**Equus caballus CADM1 (Cell adhesion molecule 1) [A0A3Q2HAA5]**

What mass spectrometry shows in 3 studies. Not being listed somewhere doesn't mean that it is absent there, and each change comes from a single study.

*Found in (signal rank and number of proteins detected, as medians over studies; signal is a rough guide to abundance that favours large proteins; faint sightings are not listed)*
endometrium; no. 760 of 2000 (1 study)
superficial digital flexor tendon; no. 1300 of 4600 (1 study)
deep digital flexor tendon; no. 1600 of 3900 (1 study)
common digital extensor tendon; no. 1800 of 3800 (1 study)
right atrium; no. 1900 of 3000 (1 study)
left atrium; no. 2000 of 3100 (1 study)